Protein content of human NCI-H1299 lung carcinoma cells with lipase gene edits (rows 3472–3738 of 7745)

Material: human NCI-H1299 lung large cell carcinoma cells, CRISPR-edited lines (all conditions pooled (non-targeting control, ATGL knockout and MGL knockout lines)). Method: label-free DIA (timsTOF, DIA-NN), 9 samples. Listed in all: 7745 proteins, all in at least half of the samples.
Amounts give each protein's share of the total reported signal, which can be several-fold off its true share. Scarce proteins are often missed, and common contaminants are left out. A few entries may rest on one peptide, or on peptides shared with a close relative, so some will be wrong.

WASHC4 WASH complex subunit 4 [Q2M389]  35 ppm
GFM2 Ribosome-releasing factor 2, mitochondrial [Q969S9]  35 ppm
SURF6 Surfeit locus protein 6 [O75683]  35 ppm
YTHDC2 3'-5' RNA helicase YTHDC2 [Q9H6S0]  35 ppm
MVK Mevalonate kinase [Q03426]  35 ppm
LNPK Endoplasmic reticulum junction formation protein lunapark [Q9C0E8]  35 ppm
MED17 Mediator of RNA polymerase II transcription subunit 17 [Q9NVC6]  35 ppm
CACUL1 CDK2-associated and cullin domain-containing protein 1 [Q86Y37]  35 ppm
BOD1L1 Biorientation of chromosomes in cell division protein 1-like 1 [Q8NFC6]  35 ppm
ITGAV Integrin alpha-V [P06756]  35 ppm
AACS Acetoacetyl-CoA synthetase [Q86V21]  35 ppm
GMPR2 GMP reductase 2 [Q9P2T1]  35 ppm
EFL1 Elongation factor-like GTPase 1 [Q7Z2Z2]  35 ppm
OTUD4 OTU domain-containing protein 4 [Q01804]  35 ppm
RBM15 RNA-binding protein 15 [Q96T37]  35 ppm
BAZ1A Bromodomain adjacent to zinc finger domain protein 1A [Q9NRL2]  35 ppm
ATN1 Atrophin-1 [P54259]  35 ppm
RPP40 Ribonuclease P protein subunit p40 [O75818]  35 ppm
CUX1 Homeobox protein cut-like 1 [P39880]  35 ppm
NGLY1 Peptide-N(4)-(N-acetyl-beta-glucosaminyl)asparagine amidase [Q96IV0]  35 ppm
HDAC7 Histone deacetylase 7 [Q8WUI4]  35 ppm
SLC5A6 Sodium-dependent multivitamin transporter [Q9Y289]  35 ppm
SRFBP1 Serum response factor-binding protein 1 [Q8NEF9]  35 ppm
GLRX Glutaredoxin-1 [P35754]  35 ppm
AATF Protein AATF [Q9NY61]  35 ppm
SERPINB1 Leukocyte elastase inhibitor [P30740]  35 ppm
EGLN1 Egl nine homolog 1 [Q9GZT9]  35 ppm
ORC5 Origin recognition complex subunit 5 [O43913]  35 ppm
USP19 Ubiquitin carboxyl-terminal hydrolase 19 [O94966]  35 ppm
RAB3GAP1 Rab3 GTPase-activating protein catalytic subunit [Q15042]  35 ppm
ARPP19 cAMP-regulated phosphoprotein 19 [P56211]  35 ppm
PPIL3 Peptidyl-prolyl cis-trans isomerase-like 3 [Q9H2H8]  35 ppm
MAP2K4 Dual specificity mitogen-activated protein kinase kinase 4 [P45985]  35 ppm
MCM3AP Germinal-center associated nuclear protein [O60318]  35 ppm
BUD13 BUD13 homolog [Q9BRD0]  35 ppm
SEL1L Protein sel-1 homolog 1 [Q9UBV2]  35 ppm
TRIP4 Activating signal cointegrator 1 [Q15650]  35 ppm
BPHL Serine hydrolase BPHL [Q86WA6]  35 ppm
GINS4 DNA replication complex GINS protein SLD5 [Q9BRT9]  35 ppm
CHD1L Chromodomain-helicase-DNA-binding protein 1-like [Q86WJ1]  35 ppm
TRIM27 Zinc finger protein RFP [P14373]  35 ppm
ITPRID2 Protein ITPRID2 [P28290]  35 ppm
UTP25 U3 small nucleolar RNA-associated protein 25 homolog [Q68CQ4]  34 ppm
BLOC1S3 Biogenesis of lysosome-related organelles complex 1 subunit 3 [Q6QNY0]  34 ppm
PTGR1 Prostaglandin reductase 1 [Q14914]  34 ppm
TACO1 Translational activator of cytochrome c oxidase 1 [Q9BSH4]  34 ppm
Q6ZSR9 Uncharacterized protein FLJ45252  34 ppm
DCUN1D1 DCN1-like protein 1 [Q96GG9]  34 ppm
MAVS Mitochondrial antiviral-signaling protein [Q7Z434]  34 ppm
DTNBP1 Dysbindin [Q96EV8]  34 ppm
MFSD10 Major facilitator superfamily domain-containing protein 10 [Q14728]  34 ppm
AKAP13 A-kinase anchor protein 13 [Q12802]  34 ppm
SLC35A2 UDP-galactose translocator [P78381]  34 ppm
FLOT2 Flotillin-2 [Q14254]  34 ppm
EXOC6 Exocyst complex component 6 [Q8TAG9]  34 ppm
ALG9 Alpha-1,2-mannosyltransferase ALG9 [Q9H6U8]  34 ppm
ELOVL1 Very long chain fatty acid elongase 1 [Q9BW60]  34 ppm
MICAL3 [F-actin]-monooxygenase MICAL3 [Q7RTP6]  34 ppm
DNAJC10 DnaJ homolog subfamily C member 10 [Q8IXB1]  34 ppm
RRP7A Ribosomal RNA-processing protein 7 homolog A [Q9Y3A4]  34 ppm
PRPSAP1 Phosphoribosyl pyrophosphate synthase-associated protein 1 [Q14558]  34 ppm
PALLD Palladin [Q8WX93]  34 ppm
STAG1 Cohesin subunit SA-1 [Q8WVM7]  34 ppm
PUS1 Pseudouridylate synthase 1 homolog [Q9Y606]  34 ppm
ARL6IP1 ADP-ribosylation factor-like protein 6-interacting protein 1 [Q15041]  34 ppm
ARAP1 Arf-GAP with Rho-GAP domain, ANK repeat and PH domain-containing protein 1 [Q96P48]  34 ppm
CREB1 Cyclic AMP-responsive element-binding protein 1 [P16220]  34 ppm
YJU2 Splicing factor YJU2 [Q9BW85]  34 ppm
ZFAND2B AN1-type zinc finger protein 2B [Q8WV99]  34 ppm
NIT1 Deaminated glutathione amidase [Q86X76]  34 ppm
RMND1 Required for meiotic nuclear division protein 1 homolog [Q9NWS8]  34 ppm
PALS1 Protein PALS1 [Q8N3R9]  34 ppm
ARHGEF10 Rho guanine nucleotide exchange factor 10 [O15013]  34 ppm
BLOC1S1 Biogenesis of lysosome-related organelles complex 1 subunit 1 [P78537]  34 ppm
UTP6 U3 small nucleolar RNA-associated protein 6 homolog [Q9NYH9]  34 ppm
ECT2 Protein ECT2 [Q9H8V3]  34 ppm
PRKCI Protein kinase C iota type [P41743]  34 ppm
MTA3 Metastasis-associated protein MTA3 [Q9BTC8]  34 ppm
FAR1 Fatty acyl-CoA reductase 1 [Q8WVX9]  34 ppm
TERF2IP Telomeric repeat-binding factor 2-interacting protein 1 [Q9NYB0]  34 ppm
INTS10 Integrator complex subunit 10 [Q9NVR2]  34 ppm
TOLLIP Toll-interacting protein [Q9H0E2]  34 ppm
R3HCC1 R3H and coiled-coil domain-containing protein 1 [Q9Y3T6]  34 ppm
RBM19 Probable RNA-binding protein 19 [Q9Y4C8]  34 ppm
INPPL1 Phosphatidylinositol 3,4,5-trisphosphate 5-phosphatase 2 [O15357]  34 ppm
GPRC5A Retinoic acid-induced protein 3 [Q8NFJ5]  34 ppm
NMRAL1 NmrA-like family domain-containing protein 1 [Q9HBL8]  34 ppm
ATG101 Autophagy-related protein 101 [Q9BSB4]  34 ppm
SLC1A4 Neutral amino acid transporter A [P43007]  34 ppm
PICALM Phosphatidylinositol-binding clathrin assembly protein [Q13492]  34 ppm
JADE2 E3 ubiquitin-protein ligase Jade-2 [Q9NQC1]  34 ppm
KPNA1 Importin subunit alpha-5 [P52294]  34 ppm
FTH1 Ferritin heavy chain [P02794]  34 ppm
PIGU GPI-anchor transamidase component PIGU [Q9H490]  34 ppm
PIGK GPI-anchor transamidase [Q92643]  34 ppm
NUDT8 Mitochondrial coenzyme A diphosphatase NUDT8 [Q8WV74]  34 ppm
LPCAT3 Lysophospholipid acyltransferase 5 [Q6P1A2]  34 ppm
SMAD5 Mothers against decapentaplegic homolog 5 [Q99717]  34 ppm
THUMPD1 THUMP domain-containing protein 1 [Q9NXG2]  34 ppm
NCBP3 Nuclear cap-binding protein subunit 3 [Q53F19]  34 ppm
CNOT4 CCR4-NOT transcription complex subunit 4 [O95628]  34 ppm
PANK4 4'-phosphopantetheine phosphatase [Q9NVE7]  34 ppm
INTS6 Integrator complex subunit 6 [Q9UL03]  34 ppm
CXCL2 C-X-C motif chemokine 2 [P19875]  34 ppm
NABP2 SOSS complex subunit B1 [Q9BQ15]  34 ppm
DCAKD Dephospho-CoA kinase domain-containing protein [Q8WVC6]  34 ppm
ATP6V0A1 V-type proton ATPase 116 kDa subunit a 1 [Q93050]  34 ppm
CTSL Procathepsin L [P07711]  33 ppm
SEC24D Protein transport protein Sec24D [O94855]  33 ppm
KCNMA1 Calcium-activated potassium channel subunit alpha-1 [Q12791]  33 ppm
GALE UDP-glucose 4-epimerase [Q14376]  33 ppm
UBXN4 UBX domain-containing protein 4 [Q92575]  33 ppm
NCAPD3 Condensin-2 complex subunit D3 [P42695]  33 ppm
C1orf52 UPF0690 protein C1orf52 [Q8N6N3]  33 ppm
RIN1 Ras and Rab interactor 1 [Q13671]  33 ppm
NIPSNAP3A Protein NipSnap homolog 3A [Q9UFN0]  33 ppm
MRPL48 Large ribosomal subunit protein mL48 [Q96GC5]  33 ppm
AASS Alpha-aminoadipic semialdehyde synthase, mitochondrial [Q9UDR5]  33 ppm
MINDY3 Ubiquitin carboxyl-terminal hydrolase MINDY-3 [Q9H8M7]  33 ppm
ARL2BP ADP-ribosylation factor-like protein 2-binding protein [Q9Y2Y0]  33 ppm
MIA3 Transport and Golgi organization protein 1 homolog [Q5JRA6]  33 ppm
TTI1 TELO2-interacting protein 1 homolog [O43156]  33 ppm
MSTO1 Protein misato homolog 1 [Q9BUK6]  33 ppm
SERPINH1 Serpin H1 [P50454]  33 ppm
MAN2B1 Lysosomal alpha-mannosidase [O00754]  33 ppm
B2M Beta-2-microglobulin [P61769]  33 ppm
PRP4K Serine/threonine-protein kinase PRP4 homolog [Q13523]  33 ppm
NUDT9 ADP-ribose pyrophosphatase, mitochondrial [Q9BW91]  33 ppm
MED1 Mediator of RNA polymerase II transcription subunit 1 [Q15648]  33 ppm
MMS22L Protein MMS22-like [Q6ZRQ5]  33 ppm
EXOC7 Exocyst complex component 7 [Q9UPT5]  33 ppm
NOP9 Nucleolar protein 9 [Q86U38]  33 ppm
CYSTM1 Cysteine-rich and transmembrane domain-containing protein 1 [Q9H1C7]  33 ppm
RAB3GAP2 Rab3 GTPase-activating protein non-catalytic subunit [Q9H2M9]  33 ppm
PPAN Suppressor of SWI4 1 homolog [Q9NQ55]  33 ppm
AARS2 Alanine--tRNA ligase, mitochondrial [Q5JTZ9]  33 ppm
LLGL1 Lethal(2) giant larvae protein homolog 1 [Q15334]  33 ppm
PPHLN1 Periphilin-1 [Q8NEY8]  33 ppm
GDE1 Glycerophosphodiester phosphodiesterase 1 [Q9NZC3]  33 ppm
PARL Presenilin-associated rhomboid-like protein, mitochondrial [Q9H300]  33 ppm
PEX1 Peroxisomal ATPase PEX1 [O43933]  33 ppm
ELMO2 Engulfment and cell motility protein 2 [Q96JJ3]  33 ppm
CTH Cystathionine gamma-lyase [P32929]  33 ppm
MINPP1 Multiple inositol polyphosphate phosphatase 1 [Q9UNW1]  33 ppm
CFAP418 Cilia- and flagella-associated protein 418 [Q96NL8]  33 ppm
MACROH2A2 Core histone macro-H2A.2 [Q9P0M6]  33 ppm
YIPF4 Protein YIPF4 [Q9BSR8]  33 ppm
BRCC3 Lys-63-specific deubiquitinase BRCC36 [P46736]  33 ppm
TLN2 Talin-2 [Q9Y4G6]  33 ppm
KIF20A Kinesin-like protein KIF20A [O95235]  33 ppm
AFF4 AF4/FMR2 family member 4 [Q9UHB7]  33 ppm
PIGT GPI-anchor transamidase component PIGT [Q969N2]  33 ppm
MED16 Mediator of RNA polymerase II transcription subunit 16 [Q9Y2X0]  33 ppm
CNIH4 Protein cornichon homolog 4 [Q9P003]  33 ppm
CDKN2A Tumor suppressor ARF [Q8N726]  33 ppm
EYA3 Protein phosphatase EYA3 [Q99504]  33 ppm
MALT1 Mucosa-associated lymphoid tissue lymphoma translocation protein 1 [Q9UDY8]  33 ppm
TPBG Trophoblast glycoprotein [Q13641]  33 ppm
GUSB Beta-glucuronidase [P08236]  33 ppm
DUSP12 Dual specificity protein phosphatase 12 [Q9UNI6]  33 ppm
PPM1F Protein phosphatase 1F [P49593]  33 ppm
ATL2 Atlastin-2 [Q8NHH9]  33 ppm
ERCC3 General transcription and DNA repair factor IIH helicase/translocase subunit XPB [P19447]  33 ppm
ADSS1 Adenylosuccinate synthetase isozyme 1 [Q8N142]  33 ppm
EPN1 Epsin-1 [Q9Y6I3]  33 ppm
TRABD TraB domain-containing protein [Q9H4I3]  33 ppm
TMEM87A Transmembrane protein 87A [Q8NBN3]  33 ppm
STK38 Serine/threonine-protein kinase 38 [Q15208]  32 ppm
XPO4 Exportin-4 [Q9C0E2]  32 ppm
DYNC2I2 Cytoplasmic dynein 2 intermediate chain 2 [Q96EX3]  32 ppm
QRSL1 Glutamyl-tRNA(Gln) amidotransferase subunit A, mitochondrial [Q9H0R6]  32 ppm
DNAAF10 Dynein axonemal assembly factor 10 [Q96MX6]  32 ppm
QTRT2 Queuine tRNA-ribosyltransferase accessory subunit 2 [Q9H974]  32 ppm
METTL2B tRNA N(3)-cytidine methyltransferase METTL2B [Q6P1Q9]  32 ppm
WDR70 WD repeat-containing protein 70 [Q9NW82]  32 ppm
ATG16L1 Autophagy-related protein 16-1 [Q676U5]  32 ppm
TBC1D24 TBC1 domain family member 24 [Q9ULP9]  32 ppm
WAPL Wings apart-like protein homolog [Q7Z5K2]  32 ppm
PATZ1 POZ-, AT hook-, and zinc finger-containing protein 1 [Q9HBE1]  32 ppm
JTB Protein JTB [O76095]  32 ppm
NXN Nucleoredoxin [Q6DKJ4]  32 ppm
CTU1 Cytoplasmic tRNA 2-thiolation protein 1 [Q7Z7A3]  32 ppm
TIMM29 Mitochondrial import inner membrane translocase subunit Tim29 [Q9BSF4]  32 ppm
TRNT1 CCA tRNA nucleotidyltransferase 1, mitochondrial [Q96Q11]  32 ppm
EXOG Nuclease EXOG, mitochondrial [Q9Y2C4]  32 ppm
MAPRE3 Microtubule-associated protein RP/EB family member 3 [Q9UPY8]  32 ppm
COX19 Cytochrome c oxidase assembly protein COX19 [Q49B96]  32 ppm
PDS5B Sister chromatid cohesion protein PDS5 homolog B [Q9NTI5]  32 ppm
HLA-E HLA class I histocompatibility antigen, alpha chain E [P13747]  32 ppm
RRP36 Ribosomal RNA processing protein 36 homolog [Q96EU6]  32 ppm
PRKCA Protein kinase C alpha type [P17252]  32 ppm
PEX3 Peroxisomal biogenesis factor 3 [P56589]  32 ppm
FNTB Protein farnesyltransferase subunit beta [P49356]  32 ppm
TUT7 Terminal uridylyltransferase 7 [Q5VYS8]  32 ppm
IBA57 Iron-sulfur cluster assembly factor IBA57, mitochondrial [Q5T440]  32 ppm
ACAP2 Arf-GAP with coiled-coil, ANK repeat and PH domain-containing protein 2 [Q15057]  32 ppm
ARRB2 Beta-arrestin-2 [P32121]  32 ppm
LRCH3 DISP complex protein LRCH3 [Q96II8]  32 ppm
UBE2A Ubiquitin-conjugating enzyme E2 A [P49459]  32 ppm
SETD7 Histone-lysine N-methyltransferase SETD7 [Q8WTS6]  32 ppm
PRPF38B Pre-mRNA-splicing factor 38B [Q5VTL8]  32 ppm
GNAI1 Guanine nucleotide-binding protein G(i) subunit alpha-1 [P63096]  32 ppm
SVIL Supervillin [O95425]  32 ppm
OARD1 ADP-ribose glycohydrolase OARD1 [Q9Y530]  32 ppm
PAIP2 Polyadenylate-binding protein-interacting protein 2 [Q9BPZ3]  32 ppm
CHEK2 Serine/threonine-protein kinase Chk2 [O96017]  32 ppm
PHF3 PHD finger protein 3 [Q92576]  32 ppm
RPUSD3 Mitochondrial mRNA pseudouridine synthase RPUSD3 [Q6P087]  32 ppm
BCS1L Mitochondrial chaperone BCS1 [Q9Y276]  32 ppm
MME Neprilysin [P08473]  32 ppm
HAUS4 HAUS augmin-like complex subunit 4 [Q9H6D7]  32 ppm
ACAA1 3-ketoacyl-CoA thiolase, peroxisomal [P09110]  32 ppm
REXO4 RNA exonuclease 4 [Q9GZR2]  32 ppm
KIF3A Kinesin-like protein KIF3A [Q9Y496]  32 ppm
LAMTOR5 Ragulator complex protein LAMTOR5 [O43504]  32 ppm
TRAF1 TNF receptor-associated factor 1 [Q13077]  32 ppm
NMT2 Glycylpeptide N-tetradecanoyltransferase 2 [O60551]  32 ppm
BPTF Nucleosome-remodeling factor subunit BPTF [Q12830]  32 ppm
NIF3L1 NIF3-like protein 1 [Q9GZT8]  32 ppm
FCHO2 F-BAR domain only protein 2 [Q0JRZ9]  32 ppm
ZWILCH Protein zwilch homolog [Q9H900]  32 ppm
ATP6V1D V-type proton ATPase subunit D [Q9Y5K8]  32 ppm
CYBRD1 Plasma membrane ascorbate-dependent reductase CYBRD1 [Q53TN4]  32 ppm
SOAT1 Sterol O-acyltransferase 1 [P35610]  32 ppm
ANKZF1 tRNA endonuclease ANKZF1 [Q9H8Y5]  32 ppm
MPV17L2 Mpv17-like protein 2 [Q567V2]  32 ppm
GBA1 Lysosomal acid glucosylceramidase [P04062]  31 ppm
CDC42BPB Serine/threonine-protein kinase MRCK beta [Q9Y5S2]  31 ppm
CLIC6/CLIC5 Chloride intracellular channel protein 6 [Q96NY7]  31 ppm
USP46 Ubiquitin carboxyl-terminal hydrolase 46 [P62068]  31 ppm
ITPR2 Inositol 1,4,5-trisphosphate-gated calcium channel ITPR2 [Q14571]  31 ppm
FADS1 Acyl-CoA (8-3)-desaturase [O60427]  31 ppm
CRIPT Cysteine-rich PDZ-binding protein [Q9P021]  31 ppm
SKA3 Spindle and kinetochore-associated protein 3 [Q8IX90]  31 ppm
TRIM11 E3 ubiquitin-protein ligase TRIM11 [Q96F44]  31 ppm
TBC1D5 TBC1 domain family member 5 [Q92609]  31 ppm
DSCC1 Sister chromatid cohesion protein DCC1 [Q9BVC3]  31 ppm
MNAT1 CDK-activating kinase assembly factor MAT1 [P51948]  31 ppm
IRF3 Interferon regulatory factor 3 [Q14653]  31 ppm
ZNF280C Zinc finger protein 280C [Q8ND82]  31 ppm
PCF11 Pre-mRNA cleavage complex 2 protein Pcf11 [O94913]  31 ppm
CXorf38 Uncharacterized protein CXorf38 [Q8TB03]  31 ppm
KIFAP3 Kinesin-associated protein 3 [Q92845]  31 ppm
MSRB3 Methionine-R-sulfoxide reductase B3 [Q8IXL7]  31 ppm
SPNS1 Protein spinster homolog 1 [Q9H2V7]  31 ppm
DHX33 ATP-dependent RNA helicase DHX33 [Q9H6R0]  31 ppm
TUSC2 Tumor suppressor candidate 2 [O75896]  31 ppm
ACP2 Lysosomal acid phosphatase [P11117]  31 ppm
HINT3 Adenosine 5'-monophosphoramidase HINT3 [Q9NQE9]  31 ppm
ANKRD27 Ankyrin repeat domain-containing protein 27 [Q96NW4]  31 ppm
UBR2 E3 ubiquitin-protein ligase UBR2 [Q8IWV8]  31 ppm
REEP4 Receptor expression-enhancing protein 4 [Q9H6H4]  31 ppm
ALDH5A1 Succinate-semialdehyde dehydrogenase, mitochondrial [P51649]  31 ppm
CUL7 Cullin-7 [Q14999]  31 ppm
TOX4 TOX high mobility group box family member 4 [O94842]  31 ppm
PUDP Pseudouridine-5'-phosphatase [Q08623]  31 ppm
TIMELESS Protein timeless homolog [Q9UNS1]  31 ppm
RAP1A Ras-related protein Rap-1A [P62834]  31 ppm
SIRT1 NAD-dependent protein deacetylase sirtuin-1 [Q96EB6]  31 ppm
MSH3 DNA mismatch repair protein Msh3 [P20585]  31 ppm
STK39 STE20/SPS1-related proline-alanine-rich protein kinase [Q9UEW8]  31 ppm
ZEB1 Zinc finger E-box-binding homeobox 1 [P37275]  31 ppm
POGLUT3 Protein O-glucosyltransferase 3 [Q7Z4H8]  31 ppm
RBM33 RNA-binding protein 33 [Q96EV2]  31 ppm
KIF3B Kinesin-like protein KIF3B [O15066]  31 ppm
FANCD2 Fanconi anemia group D2 protein [Q9BXW9]  31 ppm
COX16 Cytochrome c oxidase assembly protein COX16 homolog, mitochondrial [Q9P0S2]  31 ppm